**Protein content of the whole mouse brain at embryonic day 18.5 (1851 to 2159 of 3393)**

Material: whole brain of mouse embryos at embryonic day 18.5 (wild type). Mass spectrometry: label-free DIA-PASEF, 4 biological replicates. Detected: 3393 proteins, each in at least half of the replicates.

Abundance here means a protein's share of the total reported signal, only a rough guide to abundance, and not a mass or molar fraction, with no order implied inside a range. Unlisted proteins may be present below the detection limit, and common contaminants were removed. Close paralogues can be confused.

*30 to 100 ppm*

| gene name | protein name |
| --- | --- |
| Abcf1 | ATP-binding cassette sub-family F member 1 |
| Abhd10 | Palmitoyl-protein thioesterase ABHD10, mitochondrial |
| Abi1 | Abl interactor 1 |
| Ablim1 | Actin-binding LIM protein 1 |
| Acbd3 | Golgi resident protein GCP60 |
| Adgrl2 | Adhesion G protein-coupled receptor L2 |
| Adsl | Adenylosuccinate lyase |
| Ago2 | Protein argonaute-2 |
| Agrn | Agrin |
| Ak5 | Adenylate kinase isoenzyme 5 |
| Akr1e2 | 1,5-anhydro-D-fructose reductase |
| Aldh1a1 | Aldehyde dehydrogenase 1A1 |
| Ap1s1 | AP-1 complex subunit sigma-1A |
| Ap3m1 | AP-3 complex subunit mu-1 |
| Ap3m2 | AP-3 complex subunit mu-2 |
| Apeh | Acylamino-acid-releasing enzyme |
| Apoa4 | Apolipoprotein A-IV |
| Arhgef2 | Rho guanine nucleotide exchange factor 2 |
| Arih2 | E3 ubiquitin-protein ligase ARIH2 |
| Arl1 | ADP-ribosylation factor-like protein 1 |
| Arl6ip5 | PRA1 family protein 3 |
| Arl8b | ADP-ribosylation factor-like protein 8B |
| Armc6 | Armadillo repeat-containing protein 6 |
| As3mt | Arsenite methyltransferase |
| Asph | Aspartyl/asparaginyl beta-hydroxylase |
| Atg7 | Ubiquitin-like modifier-activating enzyme ATG7 |
| Atl1 | Atlastin-1 |
| Atp6v0c | V-type proton ATPase 16 kDa proteolipid subunit c |
| Bcr | Breakpoint cluster region protein |
| Brsk2 | Serine/threonine-protein kinase BRSK2 |
| Btf3 | Transcription factor BTF3 |
| Cab39 | Calcium-binding protein 39 |
| Cacna2d3 | Voltage-dependent calcium channel subunit alpha-2/delta-3 |
| Cadm2 | Cell adhesion molecule 2 |
| Camk1 | Calcium/calmodulin-dependent protein kinase type 1 |
| Camlg | Guided entry of tail-anchored proteins factor CAMLG |
| Carm1 | Histone-arginine methyltransferase CARM1 |
| Cbx1 | Chromobox protein homolog 1 |
| Ccny | Cyclin-Y |
| Cdc16 | Cell division cycle protein 16 homolog |
| Cenpv | Centromere protein V |
| Clint1 | Clathrin interactor 1 |
| Clip1 | CAP-Gly domain-containing linker protein 1 |
| Clptm1 | Putative lipid scramblase CLPTM1 |
| Cmtr1 | Cap-specific mRNA (nucleoside-2'-O-)-methyltransferase 1 |
| Cnot7 | CCR4-NOT transcription complex subunit 7 |
| Cntfr | Ciliary neurotrophic factor receptor subunit alpha |
| Copg2 | Coatomer subunit gamma-2 |
| Cops7b | COP9 signalosome complex subunit 7b |
| Coro1b | Coronin-1B |
| Coro2b | Coronin-2B |
| Coro7 | Coronin-7 |
| Cox6b1 | Cytochrome c oxidase subunit 6B1 |
| Cpne2 | Copine-2 |
| Cpsf7 | Cleavage and polyadenylation specificity factor subunit 7 |
| Crot | Peroxisomal carnitine O-octanoyltransferase |
| Crtc1 | CREB-regulated transcription coactivator 1 |
| Cryzl1 | Quinone oxidoreductase-like protein 1 |
| Cspg4 | Chondroitin sulfate proteoglycan 4 |
| Cstb | Cystatin-B |
| Ctnnd2 | Catenin delta-2 |
| Cul1 | Cullin-1 |
| Cul5 | Cullin-5 |
| Dazap1 | DAZ-associated protein 1 |
| Ddx46 | Probable ATP-dependent RNA helicase DDX46 |
| Denr | Density-regulated protein |
| Dhrs1 | Dehydrogenase/reductase SDR family member 1 |
| Dlg1 | Disks large homolog 1 |
| Dmtn | Dematin |
| Dnaja3 | DnaJ homolog subfamily A member 3, mitochondrial |
| Dnajb1 | DnaJ homolog subfamily B member 1 |
| Dnajb4 | DnaJ homolog subfamily B member 4 |
| Dock7 | Dedicator of cytokinesis protein 7 |
| Dpp6 | A-type potassium channel modulatory protein DPP6 |
| Dpp8 | Dipeptidyl peptidase 8 |
| Dtd1 | D-aminoacyl-tRNA deacylase 1 |
| Dus3l | tRNA-dihydrouridine(47) synthase [NAD(P)(+)]-like |
| Echdc1 | Ethylmalonyl-CoA decarboxylase |
| Eci1 | Enoyl-CoA delta isomerase 1, mitochondrial |
| Eea1 | Early endosome antigen 1 |
| Efl1 | Elongation factor-like GTPase 1 |
| Ehd3 | EH domain-containing protein 3 |
| Eif2b4 | Translation initiation factor eIF2B subunit delta |
| Eif2s3x | Eukaryotic translation initiation factor 2 subunit 3, X-linked |
| Eif3i | Eukaryotic translation initiation factor 3 subunit I |
| Eif3m | Eukaryotic translation initiation factor 3 subunit M |
| Eif4g3 | Eukaryotic translation initiation factor 4 gamma 3 |
| Eno3 | Beta-enolase |
| Epn1 | Epsin-1 |
| Ermp1 | Endoplasmic reticulum metallopeptidase 1 |
| Exoc2 | Exocyst complex component 2 |
| Exoc3 | Exocyst complex component 3 |
| Exoc4 | Exocyst complex component 4 |
| Exoc5 | Exocyst complex component 5 |
| F13a1 | Coagulation factor XIII A chain |
| Faf1 | FAS-associated factor 1 |
| Fahd1 | Oxaloacetate tautomerase FAHD1, mitochondrial |
| Fam114a2 | Protein FAM114A2 |
| Fam120c | Constitutive coactivator of PPAR-gamma-like protein 2 |
| Fbll1 | RNA 2'-O-methyltransferase FBLL1 |
| Fbxo22 | F-box only protein 22 |
| Fbxo3 | F-box only protein 3 |
| Flii | Protein flightless-1 homolog |
| Flot2 | Flotillin-2 |
| Frmd4a | FERM domain-containing protein 4A |
| Gabbr1 | Gamma-aminobutyric acid type B receptor subunit 1 |
| Gak | Cyclin-G-associated kinase |
| Gatd1 | Glutamine amidotransferase-like class 1 domain-containing protein 1 |
| Gclc | Glutamate--cysteine ligase catalytic subunit |
| Gclm | Glutamate--cysteine ligase regulatory subunit |
| Gfpt1 | Glutamine--fructose-6-phosphate aminotransferase [isomerizing] 1 |
| Gja1 | Gap junction alpha-1 protein |
| Gmppa | Mannose-1-phosphate guanylyltransferase regulatory subunit alpha |
| GOLGA7B | Golgin subfamily A member 7B |
| Gpd1 | Glycerol-3-phosphate dehydrogenase [NAD(+)], cytoplasmic |
| Gpx4 | Phospholipid hydroperoxide glutathione peroxidase GPX4 |
| Grb2 | Growth factor receptor-bound protein 2 |
| Grcc10 | Protein C10 |
| Grhpr | Glyoxylate reductase/hydroxypyruvate reductase |
| Gria3 | Glutamate receptor 3 |
| Grik2 | Glutamate receptor ionotropic, kainate 2 |
| Grm5 | Metabotropic glutamate receptor 5 |
| Gsn | Gelsolin |
| Gstm7 | Glutathione S-transferase Mu 7 |
| Gstz1 | Maleylacetoacetate isomerase |
| Hadh | Hydroxyacyl-coenzyme A dehydrogenase, mitochondrial |
| Hbz | Hemoglobin subunit zeta |
| Hdac6 | Protein deacetylase HDAC6 |
| Hibadh | 3-hydroxyisobutyrate dehydrogenase, mitochondrial |
| Hmox2 | Heme oxygenase 2 |
| Hook3 | Protein Hook homolog 3 |
| Hpcal4 | Hippocalcin-like protein 4 |
| Hsd17b8 | (3R)-3-hydroxyacyl-CoA dehydrogenase |
| Hspa4l | Heat shock 70 kDa protein 4L |
| Iars2 | Isoleucine--tRNA ligase, mitochondrial |
| Idh3g | Isocitrate dehydrogenase [NAD] subunit gamma 1, mitochondrial |
| Igsf3 | Immunoglobulin superfamily member 3 |
| Igsf8 | Immunoglobulin superfamily member 8 |
| Iqcb1 | IQ calmodulin-binding motif-containing protein 1 |
| Iqgap1 | Ras GTPase-activating-like protein IQGAP1 |
| Iqsec1 | IQ motif and SEC7 domain-containing protein 1 |
| Islr2 | Immunoglobulin superfamily containing leucine-rich repeat protein 2 |
| Kiaa0513 | Uncharacterized protein KIAA0513 |
| Kif21a | Kinesin-like protein KIF21A |
| Kif5a | Kinesin heavy chain isoform 5A |
| Ktn1 | Kinectin |
| Lamc1 | Laminin subunit gamma-1 |
| Lmna | Prelamin-A/C |
| Lsamp | Limbic system-associated membrane protein |
| Lsm14b | Protein LSM14 homolog B |
| Luc7l2 | Putative RNA-binding protein Luc7-like 2 |
| M6pr | Cation-dependent mannose-6-phosphate receptor |
| Mab21l1/Mab21l2 | Putative nucleotidyltransferase MAB21L1 |
| Manf | Mesencephalic astrocyte-derived neurotrophic factor |
| Map2k1 | Dual specificity mitogen-activated protein kinase kinase 1 |
| Mapk10 | Mitogen-activated protein kinase 10 |
| Mblac2 | Acyl-coenzyme A thioesterase MBLAC2 |
| Mccc2 | Methylcrotonoyl-CoA carboxylase beta chain, mitochondrial |
| Mcm5 | DNA replication licensing factor MCM5 |
| Mdga2 | MAM domain-containing glycosylphosphatidylinositol anchor protein 2 |
| Metap1 | Methionine aminopeptidase 1 |
| Mink1 | Misshapen-like kinase 1 |
| Mpi | Mannose-6-phosphate isomerase |
| Mri1 | Methylthioribose-1-phosphate isomerase |
| Mthfd1l | Monofunctional C1-tetrahydrofolate synthase, mitochondrial |
| Mtnd4 | NADH-ubiquinone oxidoreductase chain 4 |
| Mtnd5 | NADH-ubiquinone oxidoreductase chain 5 |
| Mtx1 | Metaxin-1 |
| Mvk | Mevalonate kinase |
| Naa15 | N-alpha-acetyltransferase 15, NatA auxiliary subunit |
| Nampt | Nicotinamide phosphoribosyltransferase |
| Nceh1 | Neutral cholesterol ester hydrolase 1 |
| Ncstn | Nicastrin |
| Ndufb8 | NADH dehydrogenase [ubiquinone] 1 beta subcomplex subunit 8, mitochondrial |
| Niban2 | Protein Niban 2 |
| Nmt1 | Glycylpeptide N-tetradecanoyltransferase 1 |
| Nt5c3b | 7-methylguanosine phosphate-specific 5'-nucleotidase |
| Nudcd2 | NudC domain-containing protein 2 |
| Nudcd3 | NudC domain-containing protein 3 |
| Numbl | Numb-like protein |
| Nup54 | Nuclear pore complex protein Nup54 |
| Osbpl9 | Oxysterol-binding protein-related protein 9 |
| Osgep | tRNA N6-adenosine threonylcarbamoyltransferase |
| Ostf1 | Osteoclast-stimulating factor 1 |
| Pacsin2 | Protein kinase C and casein kinase substrate in neurons protein 2 |
| Pbx1 | Pre-B-cell leukemia transcription factor 1 |
| Pcbp3 | Poly(rC)-binding protein 3 |
| Pcca | Propionyl-CoA carboxylase alpha chain, mitochondrial |
| Pccb | Propionyl-CoA carboxylase beta chain, mitochondrial |
| Pcyox1 | Prenylcysteine oxidase 1 |
| Pdcd6 | Programmed cell death protein 6 |
| Pdcl3 | Phosducin-like protein 3 |
| Pde6d | Retinal rod rhodopsin-sensitive cGMP 3',5'-cyclic phosphodiesterase subunit delta |
| Pdhx | Pyruvate dehydrogenase protein X component, mitochondrial |
| Pdk3 | [Pyruvate dehydrogenase (acetyl-transferring)] kinase isozyme 3, mitochondrial |
| Pdxdc1 | Pyridoxal-dependent decarboxylase domain-containing protein 1 |
| Pea15 | Astrocytic phosphoprotein PEA-15 |
| Pitpnb | Phosphatidylinositol transfer protein beta isoform |
| Plpbp | Pyridoxal phosphate homeostasis protein |
| Plrg1 | Pleiotropic regulator 1 |
| Pls3 | Plastin-3 |
| Pmm1 | Phosphomannomutase 1 |
| Pmpca | Mitochondrial-processing peptidase subunit alpha |
| Polr2b | DNA-directed RNA polymerase II subunit RPB2 |
| Polr2e | DNA-directed RNA polymerases I, II, and III subunit RPABC1 |
| Ppfia2 | Liprin-alpha-2 |
| Ppie | Peptidyl-prolyl cis-trans isomerase E |
| Ppih | Peptidyl-prolyl cis-trans isomerase H |
| Ppil1 | Peptidyl-prolyl cis-trans isomerase-like 1 |
| Ppp5c | Serine/threonine-protein phosphatase 5 |
| Ppp6c | Serine/threonine-protein phosphatase 6 catalytic subunit |
| Prdx4 | Peroxiredoxin-4 |
| Prex1 | Phosphatidylinositol 3,4,5-trisphosphate-dependent Rac exchanger 1 protein |
| Prkca | Protein kinase C alpha type |
| Prkce | Protein kinase C epsilon type |
| Prkra | Interferon-inducible double-stranded RNA-dependent protein kinase activator A |
| Prrc2c | Protein PRRC2C |
| Prxl2b | Prostamide/prostaglandin F synthase |
| Ptges3 | Prostaglandin E synthase 3 |
| Ptk2 | Focal adhesion kinase 1 |
| Ptpn11 | Tyrosine-protein phosphatase non-receptor type 11 |
| Ptpn23 | Tyrosine-protein phosphatase non-receptor type 23 |
| Ptprj | Receptor-type tyrosine-protein phosphatase eta |
| Pum1 | Pumilio homolog 1 |
| Pzp | Pregnancy zone protein |
| Rab21 | Ras-related protein Rab-21 |
| Rab4a | Ras-related protein Rab-4A |
| Rab4b | Ras-related protein Rab-4B |
| Rab8a | Ras-related protein Rab-8A |
| Rabgap1l | Rab GTPase-activating protein 1-like |
| Rabggta | Geranylgeranyl transferase type-2 subunit alpha |
| Ranbp3 | Ran-binding protein 3 |
| Rapgef4 | Rap guanine nucleotide exchange factor 4 |
| Rbfox2/Rbfox1 | RNA binding protein fox-1 homolog 2 |
| Rbm3 | RNA-binding protein 3 |
| Rem2 | GTP-binding protein REM 2 |
| Rhot1 | Mitochondrial Rho GTPase 1 |
| Rimoc1 | RAB7A-interacting MON1-CCZ1 complex subunit 1 |
| Rnf40 | E3 ubiquitin-protein ligase BRE1B |
| Rprd1b | Regulation of nuclear pre-mRNA domain-containing protein 1B |
| Rraga | Ras-related GTP-binding protein A |
| Rragc | Ras-related GTP-binding protein C |
| Sacs | Sacsin |
| Sart3 | Spliceosome associated factor 3, U4/U6 recycling protein |
| Scamp3 | Secretory carrier-associated membrane protein 3 |
| Scarb2 | Lysosome membrane protein 2 |
| Selenof | Selenoprotein F |
| Serpina1d | Alpha-1-antitrypsin 1-4 |
| Sestd1 | SEC14 domain and spectrin repeat-containing protein 1 |
| Sez6l2 | Seizure 6-like protein 2 |
| Sgip1 | SH3-containing GRB2-like protein 3-interacting protein 1 |
| Sirt2 | NAD-dependent protein deacetylase sirtuin-2 |
| Slc30a3 | Probable proton-coupled zinc antiporter SLC30A3 |
| Slc39a10 | Zinc transporter ZIP10 |
| Slc6a17 | Sodium-dependent neutral amino acid transporter SLC6A17 |
| Smad4 | Mothers against decapentaplegic homolog 4 |
| Smap | Small acidic protein |
| Smarca4 | SWI/SNF-related matrix-associated actin-dependent regulator of chromatin subfamily A member 4 |
| Smarcd1 | SWI/SNF-related matrix-associated actin-dependent regulator of chromatin subfamily D member 1 |
| Sms | Spermine synthase |
| Snap29 | Synaptosomal-associated protein 29 |
| Snu13 | NHP2-like protein 1 |
| Snw1 | SNW domain-containing protein 1 |
| Snx17 | Sorting nexin-17 |
| Snx30 | Sorting nexin-30 |
| Snx4 | Sorting nexin-4 |
| Sorbs1 | Sorbin and SH3 domain-containing protein 1 |
| Sorcs2 | VPS10 domain-containing receptor SorCS2 |
| Sptb | Spectrin beta chain, erythrocytic |
| Sri | Sorcin |
| Srsf4 | Serine/arginine-rich splicing factor 4 |
| Stk25 | Serine/threonine-protein kinase 25 |
| Strn3 | Striatin-3 |
| Stxbp5 | Syntaxin-binding protein 5 |
| Suclg2 | Succinate--CoA ligase [GDP-forming] subunit beta, mitochondrial |
| Supt5h | Transcription elongation factor SPT5 |
| Tcp11l1 | T-complex protein 11-like protein 1 |
| Tdrkh | Tudor and KH domain-containing protein |
| Tecpr1 | Tectonin beta-propeller repeat-containing protein 1 |
| Tfam | Transcription factor A, mitochondrial |
| Tfrc | Transferrin receptor protein 1 |
| Them4 | Acyl-coenzyme A thioesterase THEM4 |
| Tial1 | Nucleolysin TIAR |
| Timm22 | Mitochondrial import inner membrane translocase subunit Tim22 |
| Tjp1 | Tight junction protein 1 |
| Tmed9 | Transmembrane emp24 domain-containing protein 9 |
| Tmx2 | Thioredoxin-related transmembrane protein 2 |
| Tnpo3 | Transportin-3 |
| Tomm20 | Mitochondrial import receptor subunit TOM20 homolog |
| Trim32 | E3 ubiquitin-protein ligase TRIM32 |
| Tst | Thiosulfate sulfurtransferase |
| Ttc1 | Tetratricopeptide repeat protein 1 |
| Ttyh1 | Protein tweety homolog 1 |
| Twf2 | Twinfilin-2 |
| Uba3 | NEDD8-activating enzyme E1 catalytic subunit |
| Uggt1 | UDP-glucose:glycoprotein glucosyltransferase 1 |
| Usp4 | Ubiquitin carboxyl-terminal hydrolase 4 |
| Usp7 | Ubiquitin carboxyl-terminal hydrolase 7 |
| Vcl | Vinculin |
| Vps16 | Vacuolar protein sorting-associated protein 16 homolog |
| Vps26a | Vacuolar protein sorting-associated protein 26A |
| Vps33b | Vacuolar protein sorting-associated protein 33B |
| Vps53 | Vacuolar protein sorting-associated protein 53 homolog |
| Wasl | Actin nucleation-promoting factor WASL |
| Wdr18 | WD repeat-containing protein 18 |
| Wdr37 | WD repeat-containing protein 37 |
| Wdr7 | WD repeat-containing protein 7 |
| Xpo5 | Exportin-5 |
| Xpot | Exportin-T |